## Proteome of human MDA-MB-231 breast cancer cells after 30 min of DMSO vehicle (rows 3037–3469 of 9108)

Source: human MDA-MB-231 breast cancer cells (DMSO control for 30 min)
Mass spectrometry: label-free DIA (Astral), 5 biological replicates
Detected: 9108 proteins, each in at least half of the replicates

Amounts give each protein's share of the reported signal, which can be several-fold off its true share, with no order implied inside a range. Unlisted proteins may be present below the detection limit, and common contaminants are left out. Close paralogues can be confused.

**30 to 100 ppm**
Protein AATF (AATF) [Q9NY61]; Acyl-CoA-binding domain-containing protein 6 (ACBD6) [Q9BR61]; Acyl-coenzyme A thioesterase 2, mitochondrial (ACOT2) [P49753]; Afadin (AFDN) [P55196]; Type-1 angiotensin II receptor-associated protein (AGTRAP) [Q6RW13]; Ferroptosis suppressor protein 1 (AIFM2) [Q9BRQ8]; Adenylate kinase isoenzyme 6 (AK6) [Q9Y3D8]; Delta-aminolevulinic acid dehydratase (ALAD) [P13716].
Dolichyl-phosphate beta-glucosyltransferase (ALG5) [Q9Y673]; Rabankyrin-5 (ANKFY1) [Q9P2R3]; Rho GTPase-activating protein 35 (ARHGAP35) [Q9NRY4]; E3 ubiquitin-protein ligase ARIH1 (ARIH1) [Q9Y4X5]; ADP-ribosylation factor-like protein 6-interacting protein 6 (ARL6IP6) [Q8N6S5]; Probable cysteine--tRNA ligase, mitochondrial (CARS2) [Q9HA77]; Caspase-4 (CASP4) [P49662]; CLIP-associating protein 1 (CLASP1) [Q7Z460].
COP9 signalosome complex subunit 7a (COPS7A) [Q9UBW8]; Carnitine O-palmitoyltransferase 1, liver isoform (CPT1A) [P50416]; Cystathionine gamma-lyase (CTH) [P32929]; Dynactin subunit 3 (DCTN3) [O75935]; Pre-mRNA-splicing factor ATP-dependent RNA helicase DHX16 (DHX16) [O60231]; Disco-interacting protein 2 homolog B (DIP2B) [Q9P265]; Engulfment and cell motility protein 2 (ELMO2) [Q96JJ3]; Transcription elongation factor 1 homolog (ELOF1) [P60002].
Elongator complex protein 1 (ELP1) [O95163]; Epidermal growth factor receptor kinase substrate 8 (EPS8) [Q12929]; Exocyst complex component 2 (EXOC2) [Q96KP1]; Exosome complex component CSL4 (EXOSC1) [Q9Y3B2]; Protein FAM91A1 (FAM91A1) [Q658Y4]; F-BAR domain only protein 2 (FCHO2) [Q0JRZ9]; Pre-mRNA 3'-end-processing factor FIP1 (FIP1L1) [Q6UN15]; Glutamine amidotransferase-like class 1 domain-containing protein 1 (GATD1) [Q8NB37].
Guanine nucleotide-binding protein G(q) subunit alpha (GNAQ) [P50148]; Glycogen synthase kinase-3 alpha (GSK3A) [P49840]; Non-histone chromosomal protein HMG-14 (HMGN1) [P05114]; Insulin-like growth factor 2 mRNA-binding protein 3 (IGF2BP3) [O00425]; Integrator complex subunit 3 (INTS3) [Q68E01]; Kinesin-associated protein 3 (KIFAP3) [Q92845]; DNA ligase 1 (LIG1) [P18858]; Leucine zipper transcription factor-like protein 1 (LZTFL1) [Q9NQ48].
Microfibrillar-associated protein 1 (MFAP1) [P55081]; Methylmalonyl-CoA mutase, mitochondrial (MMUT) [P22033]; Large ribosomal subunit protein mL62 (MRPL58) [Q14197]; Poly(A) RNA polymerase, mitochondrial (MTPAP) [Q9NVV4]; Gamma-soluble NSF attachment protein (NAPG) [Q99747]; NF-kappa-B-repressing factor (NKRF) [O15226]; H/ACA ribonucleoprotein complex subunit 3 (NOP10) [Q9NPE3]; Oxysterol-binding protein-related protein 9 (OSBPL9) [Q96SU4].
OTU domain-containing protein 4 (OTUD4) [Q01804]; Deubiquitinase OTUD6B (OTUD6B) [Q8N6M0]; Pericentriolar material 1 protein (PCM1) [Q15154]; GPI-anchor transamidase (PIGK) [Q92643]; GPI-anchor transamidase component PIGS (PIGS) [Q96S52]; Phosphatidylinositol 5-phosphate 4-kinase type-2 gamma (PIP4K2C) [Q8TBX8]; Serine/threonine-protein kinase N1 (PKN1) [Q16512]; Pleckstrin homology domain-containing family A member 5 (PLEKHA5) [Q9HAU0].
Polyribonucleotide nucleotidyltransferase 1, mitochondrial (PNPT1) [Q8TCS8]; Amidophosphoribosyltransferase (PPAT) [Q06203]; Liprin-beta-1 (PPFIBP1) [Q86W92]; Peptidyl-prolyl cis-trans isomerase G (PPIG) [Q13427]; Protein phosphatase 1B (PPM1B) [O75688]; Neurabin-2 (PPP1R9B) [Q96SB3]; Queuine tRNA-ribosyltransferase catalytic subunit 1 (QTRT1) [Q9BXR0]; Ras-related protein Rab-31 (RAB31) [Q13636].
Splicing factor 45 (RBM17) [Q96I25]; RELT-like protein 1 (RELL1) [Q8IUW5]; RNA polymerase II-associated protein 3 (RPAP3) [Q9H6T3]; Ribulose-phosphate 3-epimerase (RPE) [Q96AT9]; Ribonuclease P protein subunit p30 (RPP30) [P78346]; Ribosomal RNA-processing protein 7 homolog A (RRP7A) [Q9Y3A4]; Remodeling and spacing factor 1 (RSF1) [Q96T23]; Protein transport protein Sec16A (SEC16A) [O15027].
Histone RNA hairpin-binding protein (SLBP) [Q14493]; SWI/SNF-related matrix-associated actin-dependent regulator of chromatin subfamily D member 2 (SMARCD2) [Q92925]; Sorting nexin-17 (SNX17) [Q15036]; Cytospin-A (SPECC1L) [Q69YQ0]; STE20/SPS1-related proline-alanine-rich protein kinase (STK39) [Q9UEW8]; Syntaxin-3 (STX3) [Q13277]; Transcription elongation factor SPT4 (SUPT4H1) [P63272]; Protein TANC2 (TANC2) [Q9HCD6].
Tetraspanin-14 (TSPAN14) [Q8NG11]; Putative E3 ubiquitin-protein ligase UBR7 (UBR7) [Q8N806]; WD repeat-containing protein 26 (WDR26) [Q9H7D7]; WD repeat-containing protein 55 (WDR55) [Q9H6Y2]; tRNA (34-2'-O)-methyltransferase regulator WDR6 (WDR6) [Q9NNW5]; Zinc finger E-box-binding homeobox 1 (ZEB1) [P37275].

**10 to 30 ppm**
ATP-binding cassette sub-family B member 6 (ABCB6) [Q9NP58]; Acyl-coenzyme A thioesterase 13 (ACOT13) [Q9NPJ3]; Peroxisomal acyl-coenzyme A oxidase 1 (ACOX1) [Q15067]; Activity-dependent neuroprotector homeobox protein (ADNP) [Q9H2P0]; ADP-dependent glucokinase (ADPGK) [Q9BRR6]; Anterior gradient protein 2 homolog (AGR2) [O95994]; Protein ELYS (AHCTF1) [Q8WYP5]; A-kinase anchor protein 13 (AKAP13) [Q12802]; RAC-alpha serine/threonine-protein kinase (AKT1) [P31749]; Proline-rich AKT1 substrate 1 (AKT1S1) [Q96B36]; Alpha-1,2-mannosyltransferase ALG9 (ALG9) [Q9H6U8]; Anaphase-promoting complex subunit 7 (ANAPC7) [Q9UJX3]; Anoctamin-10 (ANO10) [Q9NW15]; Anoctamin-6 (ANO6) [Q4KMQ2]; Apolipoprotein L2 (APOL2) [Q9BQE5]; Arf-GAP with Rho-GAP domain, ANK repeat and PH domain-containing protein 1 (ARAP1) [Q96P48]; ADP-ribosylation factor GTPase-activating protein 3 (ARFGAP3) [Q9NP61]; Rho GTPase-activating protein 21 (ARHGAP21) [Q5T5U3]; Rho GTPase-activating protein 5 (ARHGAP5) [Q13017]; Argininosuccinate lyase (ASL) [P04424]; Probable bifunctional dTTP/UTP pyrophosphatase/methyltransferase protein (ASMTL) [O95671]; Argininosuccinate synthase (ASS1) [P00966]; Atlastin-2 (ATL2) [Q8NHH9].
Endoplasmic reticulum transmembrane helix translocase (ATP13A1) [Q9HD20]; Plasma membrane calcium-transporting ATPase 4 (ATP2B4) [P23634]; Ataxin-2 (ATXN2) [Q99700]; Ubiquitin carboxyl-terminal hydrolase BAP1 (BAP1) [Q92560]; D-beta-hydroxybutyrate dehydrogenase, mitochondrial (BDH1) [Q02338]; Bridging integrator 3 (BIN3) [Q9NQY0]; Biogenesis of lysosome-related organelles complex 1 subunit 6 (BLOC1S6) [Q9UL45]; BCL2/adenovirus E1B 19 kDa protein-interacting protein 3 (BNIP3) [Q12983]; Biorientation of chromosomes in cell division protein 1 (BOD1) [Q96IK1]; Protein Njmu-R1 (C17orf75) [Q9HAS0]; UPF0449 protein C19orf25 (C19orf25) [Q9UFG5]; Calcium-binding and coiled-coil domain-containing protein 2 (CALCOCO2) [Q13137]; Coiled-coil and C2 domain-containing protein 1A (CC2D1A) [Q6P1N0]; Coiled-coil and C2 domain-containing protein 1B (CC2D1B) [Q5T0F9]; Coiled-coil domain-containing protein 137 (CCDC137) [Q6PK04]; Coiled-coil domain-containing protein 9B (CCDC9B) [Q6ZUT6]; Cyclin-Y (CCNY) [Q8ND76]; CD2 antigen cytoplasmic tail-binding protein 2 (CD2BP2) [O95400]; Macrosialin (CD68) [P34810]; Serine/threonine-protein kinase MRCK alpha (CDC42BPA) [Q5VT25]; Cdc42 effector protein 2 (CDC42EP2) [O14613]; Parafibromin (CDC73) [Q6P1J9]; CDP-diacylglycerol--inositol 3-phosphatidyltransferase (CDIPT) [O14735].
CDK5 regulatory subunit-associated protein 3 (CDK5RAP3) [Q96JB5]; Cyclin-dependent kinase 6 (CDK6) [Q00534]; Cyclin-dependent kinase 9 (CDK9) [P50750]; Cyclic GMP-AMP synthase (CGAS) [Q8N884]; Chromosome alignment-maintaining phosphoprotein 1 (CHAMP1) [Q96JM3]; Protein CIP2A (CIP2A) [Q8TCG1]; Calmegin (CLGN) [O14967]; Mitochondrial disaggregase (CLPB) [Q9H078]; Collagen alpha-1(VI) chain (COL6A1) [P12109]; COMM domain-containing protein 2 (COMMD2) [Q86X83]; COMM domain-containing protein 4 (COMMD4) [Q9H0A8]; COMM domain-containing protein 5 (COMMD5) [Q9GZQ3]; Cytochrome c oxidase subunit 7A2-like, mitochondrial (COX7A2L) [O14548]; Cleavage and polyadenylation specificity factor subunit 1 (CPSF1) [Q10570]; Tyrosine-protein kinase CSK (CSK) [P41240]; Cysteine and glycine-rich protein 2 (CSRP2) [Q16527]; Death-associated protein 1 (DAP) [P51397]; Lipoamide acyltransferase component of branched-chain alpha-keto acid dehydrogenase complex, mitochondrial (DBT) [P11182]; DDB1- and CUL4-associated factor 13 (DCAF13) [Q9NV06]; DDB1- and CUL4-associated factor 16 (DCAF16) [Q9NXF7]; DDB1- and CUL4-associated factor 7 (DCAF7) [P61962]; Discoidin, CUB and LCCL domain-containing protein 2 (DCBLD2) [Q96PD2]; dCTP pyrophosphatase 1 (DCTPP1) [Q9H773].
DCN1-like protein 5 (DCUN1D5) [Q9BTE7]; Dihydroorotate dehydrogenase (quinone), mitochondrial (DHODH) [Q02127]; Dimethyladenosine transferase (DIMT1) [Q9UNQ2]; Diphthine methyl ester synthase (DPH5) [Q9H2P9]; Dysferlin (DYSF) [O75923]; Protein ECT2 (ECT2) [Q9H8V3]; Enhancer of mRNA-decapping protein 3 (EDC3) [Q96F86]; Polycomb protein EED (EED) [O75530]; Etoposide-induced protein 2.4 homolog (EI24) [O14681]; Eukaryotic translation initiation factor 2D (EIF2D) [P41214]; Eukaryotic translation initiation factor 4E-binding protein 2 (EIF4EBP2) [Q13542]; EARP and GARP complex-interacting protein 1 (EIPR1) [Q53HC9]; ER membrane protein complex subunit 8 (EMC8) [O43402]; Protein enabled homolog (ENAH) [Q8N8S7]; Epithelial cell adhesion molecule (EPCAM) [P16422]; Erbin (ERBIN) [Q96RT1]; Envoplakin (EVPL) [Q92817]; Exocyst complex component 3 (EXOC3) [O60645]; Exocyst complex component 5 (EXOC5) [O00471]; Exosome complex component RRP43 (EXOSC8) [Q96B26]; Oxaloacetate tautomerase FAHD1, mitochondrial (FAHD1) [Q6P587]; Oxaloacetate tautomerase FAHD2A, mitochondrial (FAHD2A) [Q96GK7]; Protein FAM76B (FAM76B) [Q5HYJ3].
FAST kinase domain-containing protein 2, mitochondrial (FASTKD2) [Q9NYY8]; Fructose-1,6-bisphosphatase 1 (FBP1) [P09467]; FH1/FH2 domain-containing protein 1 (FHOD1) [Q9Y613]; Protein farnesyltransferase/geranylgeranyltransferase type-1 subunit alpha (FNTA) [P49354]; FAD-dependent oxidoreductase domain-containing protein 1 (FOXRED1) [Q96CU9]; Protein FRG1 (FRG1) [Q14331]; Guanylate-binding protein 2 (GBP2) [P32456]; Grancalcin (GCA) [P28676]; Gem-associated protein 2 (GEMIN2) [O14893]; Gem-associated protein 5 (GEMIN5) [Q8TEQ6]; Vitamin K-dependent gamma-carboxylase (GGCX) [P38435]; ARF GTPase-activating protein GIT2 (GIT2) [Q14161]; Golgi apparatus protein 1 (GLG1) [Q92896]; Glycosylated lysosomal membrane protein (GLMP) [Q8WWB7]; Mannose-1-phosphate guanylyltransferase regulatory subunit alpha (GMPPA) [Q96IJ6]; Golgi phosphoprotein 3-like (GOLPH3L) [Q9H4A5]; Golgi SNAP receptor complex member 2 (GOSR2) [O14653]; Gasdermin-D (GSDMD) [P57764]; Glycogen synthase kinase-3 beta (GSK3B) [P49841]; General transcription factor IIH subunit 1 (GTF2H1) [P32780]; GTP-binding protein 10 (GTPBP10) [A4D1E9]; Beta-glucuronidase (GUSB) [P08236]; HAUS augmin-like complex subunit 1 (HAUS1) [Q96CS2].
Hepatoma-derived growth factor-related protein 3 (HDGFL3) [Q9Y3E1]; Haloacid dehalogenase-like hydrolase domain-containing protein 3 (HDHD3) [Q9BSH5]; Beta-hexosaminidase subunit alpha (HEXA) [P06865]; Huntingtin-interacting protein 1-related protein (HIP1R) [O75146]; HLA class II histocompatibility antigen, DR alpha chain (HLA-DRA) [P01903]; Hydroxymethylglutaryl-CoA lyase, mitochondrial (HMGCL) [P35914]; Protein Hook homolog 3 (HOOK3) [Q86VS8]; U3 small nucleolar ribonucleoprotein protein IMP4 (IMP4) [Q96G21]; SOSS complex subunit C (INIP) [Q9NRY2]; Importin-8 (IPO8) [O15397]; Interferon regulatory factor 2-binding protein 1 (IRF2BP1) [Q8IU81]; Chromosome-associated kinesin KIF4A (KIF4A) [O95239]; La-related protein 7 (LARP7) [Q4G0J3]; Ribosomal biogenesis protein LAS1L (LAS1L) [Q9Y4W2]; Galectin-8 (LGALS8) [O00214]; Galectin-9 (LGALS9) [O00182]; Legumain (LGMN) [Q99538]; Phospholysine phosphohistidine inorganic pyrophosphate phosphatase (LHPP) [Q9H008]; LIM domain-containing protein 1 (LIMD1) [Q9UGP4]; LIM domain kinase 1 (LIMK1) [P53667]; Lysosomal cobalamin transport escort protein LMBD1 (LMBRD1) [Q9NUN5]; Lipase maturation factor 2 (LMF2) [Q9BU23]; Lysophosphatidylcholine acyltransferase 1 (LPCAT1) [Q8NF37].
Lysophosphatidylcholine acyltransferase 2 (LPCAT2) [Q7L5N7]; Phosphatidate phosphatase LPIN1 (LPIN1) [Q14693]; Leupaxin (LPXN) [O60711]; Prolow-density lipoprotein receptor-related protein 1 (LRP1) [Q07954]; Latexin (LXN) [Q9BS40]; Mitotic spindle assembly checkpoint protein MAD1 (MAD1L1) [Q9Y6D9]; Mitogen-activated protein kinase kinase kinase kinase 5 (MAP4K5) [Q9Y4K4]; MAP7 domain-containing protein 3 (MAP7D3) [Q8IWC1]; Mitogen-activated protein kinase 3 (MAPK3) [P27361]; E3 ubiquitin-protein ligase MARCHF5 (MARCHF5) [Q9NX47]; Methyl-CpG-binding domain protein 2 (MBD2) [Q9UBB5]; Methylcrotonoyl-CoA carboxylase beta chain, mitochondrial (MCCC2) [Q9HCC0]; Methyl-CpG-binding protein 2 (MECP2) [P51608]; Enoyl-[acyl-carrier-protein] reductase, mitochondrial (MECR) [Q9BV79]; Mediator of RNA polymerase II transcription subunit 4 (MED4) [Q9NPJ6]; Melanoma inhibitory activity protein 2 (MIA2) [Q96PC5]; Melanophilin (MLPH) [Q9BV36]; ER membrane protein complex subunit 5 (MMGT1) [Q8N4V1]; Mortality factor 4-like protein 2 (MORF4L2) [Q15014]; Mitochondrial pyruvate carrier 2 (MPC2) [O95563]; MORF4 family-associated protein 1 (MRFAP1) [Q9Y605]; MRG/MORF4L-binding protein (MRGBP) [Q9NV56]; Large ribosomal subunit protein bL32m (MRPL32) [Q9BYC8].
Large ribosomal subunit protein mL48 (MRPL48) [Q96GC5]; Large ribosomal subunit protein mL54 (MRPL54) [Q6P161]; Small ribosomal subunit protein uS11m (MRPS11) [P82912]; Small ribosomal subunit protein uS3m (MRPS24) [Q96EL2]; Small ribosomal subunit protein uS9m (MRPS9) [P82933]; Methylsterol monooxygenase 1 (MSMO1) [Q15800]; Cytochrome c oxidase subunit 3 (MT-CO3) [P00414]; Bifunctional methylenetetrahydrofolate dehydrogenase/cyclohydrolase, mitochondrial (MTHFD2) [P13995]; Methionine synthase reductase (MTRR) [Q9UBK8]; Multivesicular body subunit 12A (MVB12A) [Q96EY5]; Unconventional myosin-Ie (MYO1E) [Q12965]; N-alpha-acetyltransferase 20 (NAA20) [P61599]; N-alpha-acetyltransferase 25, NatB auxiliary subunit (NAA25) [Q14CX7]; N-alpha-acetyltransferase 38, NatC auxiliary subunit (NAA38) [Q9BRA0]; Glutamine-dependent NAD(+) synthetase (NADSYN1) [Q6IA69]; Nibrin (NBN) [O60934]; NADH dehydrogenase [ubiquinone] 1 alpha subcomplex subunit 12 (NDUFA12) [Q9UI09]; NADH dehydrogenase [ubiquinone] 1 beta subcomplex subunit 3 (NDUFB3) [O43676]; Serine/threonine-protein kinase Nek7 (NEK7) [Q8TDX7]; Serine/threonine-protein kinase Nek9 (NEK9) [Q8TD19]; Neurolysin, mitochondrial (NLN) [Q9BYT8]; 60S ribosomal export protein NMD3 (NMD3) [Q96D46]; Nucleolar complex protein 4 homolog (NOC4L) [Q9BVI4].
Nucleolar protein 11 (NOL11) [Q9H8H0]; Neuroplastin (NPTN) [Q9Y639]; Glucocorticoid receptor (NR3C1) [P04150]; Ribosome biogenesis protein NSA2 homolog (NSA2) [O95478]; Cytosolic Fe-S cluster assembly factor NUBP1 (NUBP1) [P53384]; Nucleotide triphosphate diphosphatase NUDT15 (NUDT15) [Q9NV35]; Protein numb homolog (NUMB) [P49757]; Nucleoporin NUP188 (NUP188) [Q5SRE5]; Nucleolar and spindle-associated protein 1 (NUSAP1) [Q9BXS6]; Inositol polyphosphate 5-phosphatase OCRL (OCRL) [Q01968]; Protein OS-9 (OS9) [Q13438]; Succinyl-CoA:3-ketoacid coenzyme A transferase 1, mitochondrial (OXCT1) [P55809]; RNA polymerase II-associated factor 1 homolog (PAF1) [Q8N7H5]; Polyadenylate-binding protein-interacting protein 2 (PAIP2) [Q9BPZ3]; Mitochondrial import inner membrane translocase subunit TIM16 (PAM16) [Q9Y3D7]; mRNA (2'-O-methyladenosine-N(6)-)-methyltransferase (PCIF1) [Q9H4Z3]; Programmed cell death protein 2-like (PDCD2L) [Q9BRP1]; Retinal rod rhodopsin-sensitive cGMP 3',5'-cyclic phosphodiesterase subunit delta (PDE6D) [O43924]; p53 and DNA damage-regulated protein 1 (PDRG1) [Q9NUG6]; PDZ domain-containing protein 11 (PDZD11) [Q5EBL8]; Lysine-specific demethylase PHF2 (PHF2) [O75151]; PHD finger protein 6 (PHF6) [Q8IWS0]; PITH domain-containing protein 1 (PITHD1) [Q9GZP4].
Pleiotropic regulator 1 (PLRG1) [O43660]; RNA-binding protein PNO1 (PNO1) [Q9NRX1]; GDP-fucose protein O-fucosyltransferase 2 (POFUT2) [Q9Y2G5]; DNA polymerase delta subunit 2 (POLD2) [P49005]; DNA-directed RNA polymerase I subunit RPA1 (POLR1A) [O95602]; DNA-directed RNA polymerase I subunit RPA49 (POLR1E) [Q9GZS1]; DNA-directed RNA polymerase II subunit RPB1 (POLR2A) [P24928]; DNA-directed RNA polymerases I, II, and III subunit RPABC1 (POLR2E) [P19388]; DNA-directed RNA polymerase II subunit RPB11-a (POLR2J) [P52435]; DNA-directed RNA polymerases I, II, and III subunit RPABC5 (POLR2L) [P62875]; DNA-directed RNA polymerase III subunit RPC1 (POLR3A) [O14802]; Suppressor of SWI4 1 homolog (PPAN) [Q9NQ55]; Serine/threonine-protein phosphatase 4 regulatory subunit 2 (PPP4R2) [Q9NY27]; Serine/threonine-protein phosphatase 4 regulatory subunit 3A (PPP4R3A) [Q6IN85]; Proline-rich protein PRCC (PRCC) [Q92733]; Guanine nucleotide-exchange factor SEC12 (PREB) [Q9HCU5]; Protein arginine N-methyltransferase 3 (PRMT3) [O60678]; Protein PRRC2A (PRRC2A) [P48634]; Prosaposin (PSAP) [P07602]; Proteasome activator complex subunit 4 (PSME4) [Q14997]; Inactive tyrosine-protein kinase 7 (PTK7) [Q13308]; Receptor-type tyrosine-protein phosphatase F (PTPRF) [P10586]; Receptor-type tyrosine-protein phosphatase eta (PTPRJ) [Q12913].
Pumilio homolog 2 (PUM2) [Q8TB72]; Transcriptional regulator protein Pur-beta (PURB) [Q96QR8]; Pseudouridylate synthase 7 homolog (PUS7) [Q96PZ0]; Poliovirus receptor (PVR) [P15151]; Periodic tryptophan protein 1 homolog (PWP1) [Q13610]; Periodic tryptophan protein 2 homolog (PWP2) [Q15269]; PX domain-containing protein kinase-like protein (PXK) [Q7Z7A4]; Partner of Y14 and mago (PYM1) [Q9BRP8]; Ras-related protein Rab-12 (RAB12) [Q6IQ22]; Retinoblastoma-associated protein (RB1) [P06400]; RNA-binding protein 15 (RBM15) [Q96T37]; RNA-binding protein 27 (RBM27) [Q9P2N5]; RNA-binding protein 28 (RBM28) [Q9NW13]; RNA-binding protein 5 (RBM5) [P52756]; Telomere-associated protein RIF1 (RIF1) [Q5UIP0]; Antiviral innate immune response receptor RIG-I (RIGI) [O95786]; Regulator of microtubule dynamics protein 1 (RMDN1) [Q96DB5]; E3 ubiquitin-protein ligase RNF181 (RNF181) [Q9P0P0]; E3 ubiquitin-protein ligase BRE1A (RNF20) [Q5VTR2]; E3 ubiquitin-protein ligase RNF25 (RNF25) [Q96BH1]; Ras-related GTP-binding protein C (RRAGC) [Q9HB90]; Ribosomal RNA processing protein 1 homolog B (RRP1B) [Q14684]; Ribosomal RNA-processing protein 8 (RRP8) [O43159].
RNA polymerase-associated protein RTF1 homolog (RTF1) [Q92541]; Protein SAAL1 (SAAL1) [Q96ER3]; SAP30-binding protein (SAP30BP) [Q9UHR5]; Splicing factor, arginine/serine-rich 19 (SCAF1) [Q9H7N4]; Scavenger receptor class B member 1 (SCARB1) [Q8WTV0]; Stearoyl-CoA desaturase 5 (SCD5) [Q86SK9]; SCY1-like protein 2 (SCYL2) [Q6P3W7]; Actin-histidine N-methyltransferase (SETD3) [Q86TU7]; Histone-lysine N-methyltransferase SETD7 (SETD7) [Q8WTS6]; SH2 domain-containing protein 4A (SH2D4A) [Q9H788]; SLAIN motif-containing protein 2 (SLAIN2) [Q9P270]; Proton-coupled zinc antiporter SLC30A1 (SLC30A1) [Q9Y6M5]; High affinity copper uptake protein 1 (SLC31A1) [O15431]; Solute carrier family 35 member E1 (SLC35E1) [Q96K37]; Solute carrier family 35 member F6 (SLC35F6) [Q8N357]; SWI/SNF complex subunit SMARCC2 (SMARCC2) [Q8TAQ2]; Serine/threonine-protein kinase SMG1 (SMG1) [Q96Q15]; Nonsense-mediated mRNA decay factor SMG9 (SMG9) [Q9H0W8]; Survival motor neuron protein (SMN1) [Q16637]; Sphingomyelin phosphodiesterase 4 (SMPD4) [Q9NXE4]; Protein-lysine N-trimethyltransferase SMYD5 (SMYD5) [Q6GMV2]; Vacuolar-sorting protein SNF8 (SNF8) [Q96H20]; U4/U6.U5 small nuclear ribonucleoprotein 27 kDa protein (SNRNP27) [Q8WVK2].
Sorting nexin-15 (SNX15) [Q9NRS6]; Sorting nexin-4 (SNX4) [O95219]; Sperm-associated antigen 7 (SPAG7) [O75391]; Cytospin-B (SPECC1) [Q5M775]; SLIT-ROBO Rho GTPase-activating protein 1 (SRGAP1) [Q7Z6B7]; Suppressor of tumorigenicity 14 protein (ST14) [Q9Y5Y6]; Signal transducer and activator of transcription 6 (STAT6) [P42226]; Serine/threonine-protein kinase 26 (STK26) [Q9P289]; Striatin-3 (STRN3) [Q13033]; Nesprin-2 (SYNE2) [Q8WXH0]; E3 ubiquitin-protein ligase synoviolin (SYVN1) [Q86TM6]; Deoxyribonuclease TATDN1 (TATDN1) [Q6P1N9]; TBC1 domain family member 15 (TBC1D15) [Q8TC07]; Transcription elongation factor, mitochondrial (TEFM) [Q96QE5]; THO complex subunit 1 (THOC1) [Q96FV9]; THUMP domain-containing protein 1 (THUMPD1) [Q9NXG2]; tRNA (guanine(6)-N(2))-methyltransferase THUMP3 (THUMPD3) [Q9BV44]; Mitochondrial import inner membrane translocase subunit Tim29 (TIMM29) [Q9BSF4]; Bax inhibitor 1 (TMBIM6) [P55061]; Transmembrane protein 192 (TMEM192) [Q8IY95]; Transmembrane protein 201 (TMEM201) [Q5SNT2]; Transmembrane protein 41A (TMEM41A) [Q96HV5]; Transmembrane and ubiquitin-like domain-containing protein 1 (TMUB1) [Q9BVT8].
Thioredoxin-related transmembrane protein 4 (TMX4) [Q9H1E5]; Tumor necrosis factor alpha-induced protein 8 (TNFAIP8) [O95379]; Tumor necrosis factor receptor superfamily member 10A (TNFRSF10A) [O00220]; Torsin-1B (TOR1B) [O14657]; Tumor necrosis factor receptor type 1-associated DEATH domain protein (TRADD) [Q15628]; Tripartite motif-containing protein 26 (TRIM26) [Q12899]; E3 ubiquitin-protein ligase TRIM47 (TRIM47) [Q96LD4]; Triple functional domain protein (TRIO) [O75962]; TRIO and F-actin-binding protein (TRIOBP) [Q9H2D6]; E3 ubiquitin-protein ligase TRIP12 (TRIP12) [Q14669]; Pachytene checkpoint protein 2 homolog (TRIP13) [Q15645]; Activating signal cointegrator 1 (TRIP4) [Q15650]; tRNA (adenine(58)-N(1))-methyltransferase non-catalytic subunit TRM6 (TRMT6) [Q9UJA5]; Elongation factor Ts, mitochondrial (TSFM) [P43897]; Tetratricopeptide repeat protein 17 (TTC17) [Q96AE7]; Gamma-tubulin complex component 5 (TUBGCP5) [Q96RT8]; Gamma-taxilin (TXLNG) [Q9NUQ3]; Thioredoxin-like protein 4A (TXNL4A) [P83876]; Ubiquitin conjugation factor E4 A (UBE4A) [Q14139]; Protein unc-93 homolog B1 (UNC93B1) [Q9H1C4]; Ubiquinol-cytochrome c reductase complex assembly factor 1 (UQCC1) [Q9NVA1]; Ubiquinol-cytochrome c reductase complex assembly factor 2 (UQCC2) [Q9BRT2]; Ubiquitin carboxyl-terminal hydrolase 19 (USP19) [O94966].
Ubiquitin carboxyl-terminal hydrolase 24 (USP24) [Q9UPU5]; U3 small nucleolar RNA-associated protein 15 homolog (UTP15) [Q8TED0]; U3 small nucleolar RNA-associated protein 18 homolog (UTP18) [Q9Y5J1]; U3 small nucleolar RNA-associated protein 4 homolog (UTP4) [Q969X6]; Vacuolar ATPase assembly protein VMA12 (VMA12) [Q8N511]; Vacuolar protein sorting-associated protein 11 homolog (VPS11) [Q9H270]; Vacuolar protein sorting-associated protein 16 homolog (VPS16) [Q9H269]; Vacuolar protein sorting-associated protein 26B (VPS26B) [Q4G0F5]; Vacuolar protein sorting-associated protein 26C (VPS26C) [O14972]; Vacuolar protein sorting-associated protein 52 homolog (VPS52) [Q8N1B4]; Vacuolar protein sorting-associated protein 53 homolog (VPS53) [Q5VIR6]; WASH complex subunit 4 (WASHC4) [Q2M389]; WASH complex subunit 5 (WASHC5) [Q12768]; Actin nucleation-promoting factor WASL (WASL) [O00401]; WD repeat-containing protein 75 (WDR75) [Q8IWA0]; WD repeat domain-containing protein 83 (WDR83) [Q9BRX9]; Serine/threonine-protein kinase WNK1 (WNK1) [Q9H4A3]; ATPase WRNIP1 (WRNIP1) [Q96S55]; Pre-mRNA-splicing factor SYF1 (XAB2) [Q9HCS7]; Protein YIPF4 (YIPF4) [Q9BSR8]; Protein YIPF6 (YIPF6) [Q96EC8]; Transcriptional repressor protein YY1 (YY1) [P25490]; Zinc finger CCCH domain-containing protein 4 (ZC3H4) [Q9UPT8].
Zinc finger C3HC-type protein 1 (ZC3HC1) [Q86WB0]; Zinc finger protein 462 (ZNF462) [Q96JM2].